**Homo sapiens CSGALNACT1 (Chondroitin sulfate N-acetylgalactosaminyltransferase 1)**

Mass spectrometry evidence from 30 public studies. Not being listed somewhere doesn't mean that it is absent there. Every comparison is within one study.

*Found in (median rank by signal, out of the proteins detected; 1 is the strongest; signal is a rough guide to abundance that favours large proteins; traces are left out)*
  A549-ACE2 cells [rank 1300 of 6300 (1 study)]
  A549-ACE2 cells (Homo sapiens with Severe acute respiratory syndrome coronavirus 2) [rank 1300 of 6300 (1 study)]
  articular chondrocytes [rank 1900 of 7200 (1 study)]
  granulosa cells [rank 1700 of 4600 (3 studies, 1700 to 2600)]
  A549 cells (Homo sapiens with Influenza A virus) [rank 3100 of 8800 (2 studies, 2900 to 3300)]
  A549 cells (Homo sapiens with Simian adenovirus Y25 with Severe acute respiratory syndrome coronavirus 2) [rank 2900 of 6400 (1 study)]
  mesenchymal stem cells [rank 3200 of 6300 (1 study)]
  dermal microvascular endothelial cells [rank 3200 of 6500 (1 study)]
  A549-hACE2 cells (Homo sapiens with Severe acute respiratory syndrome coronavirus 2) [rank 3700 of 6700 (1 study)]
  HFFF-TERT fibroblasts (Homo sapiens with human cytomegalovirus) [rank 3500 of 5800 (1 study)]
  A549-hACE2 cells [rank 3800 of 6700 (1 study)]
  A549 cells [rank 4200 of 7400 (9 studies, middle half 3800 to 4400)]
  synovial membrane [rank 4900 of 7000 (1 study)]

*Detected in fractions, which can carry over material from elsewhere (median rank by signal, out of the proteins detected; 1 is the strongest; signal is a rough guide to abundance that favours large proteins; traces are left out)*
  A549 cells, early endosomes (Homo sapiens with Influenza A virus) [rank 980 of 7400 (1 study)]

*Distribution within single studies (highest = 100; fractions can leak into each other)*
  BT-549 cells 100, HCC1954 cells 72, HCC1937 cells 42, HCC1187 cells 41, down to MCF7 cells 22
  SUM149PT cells 100, BT-20 cells 87, HCC1143 cells 64, MDA-MB-157 cells 64, down to T47D cells 25
  NALL-1 cells 100, SUP-B15 cells 86, NALM-16 cells 56, MHH-CALL-3 cells 46, down to A3 cells 8

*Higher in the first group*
  RTCB knockout vs non-targeting control, both pre-treated with interferon alpha — human A549 lung adenocarcinoma cells pre-treated with interferon alpha — quantified only in RTCB KO (n=4)
  omipalisib vs DMSO — CT5-3hTERT cancer-associated fibroblast spheroids — 2.4x (n=3)
  Inflachromene (5 days) vs untreated — proliferative early-passage human IMR90 lung fibroblasts — quantified only in Inflachromene (n=3)
  CTCF degradation by IAA (24 h) vs untreated — human SEM B-cell acute lymphoblastic leukemia cells carrying an auxin-inducible degron on CTCF — 1.4x (n=3)
  CTCF degradation by IAA (48 h) vs untreated — human SEM B-cell acute lymphoblastic leukemia cells carrying an auxin-inducible degron on CTCF — 1.7x (n=3)

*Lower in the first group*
  iPSC 201B7 vs parental dermal fibroblasts — human induced pluripotent stem cells 201B7 vs human dermal fibroblasts HDF1388 in culture — quantified only in Fibroblasts (n=3)
  large cell neuroendocrine carcinoma vs adenocarcinoma — early-stage non-small cell lung cancer tumours — 1.6x (n=10)

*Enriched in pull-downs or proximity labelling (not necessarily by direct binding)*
  HA-SARS-CoV ORF8 pull-down vs control pull-down — anti-HA pull-downs from human A549 cells expressing HA-tagged viral proteins — quantified only in SARS ORF8 (n=4)

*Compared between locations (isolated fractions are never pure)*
  late vs early endosomes, infected without amphotericin B — Homo sapiens A549 cells — 4.1x lower (n=3)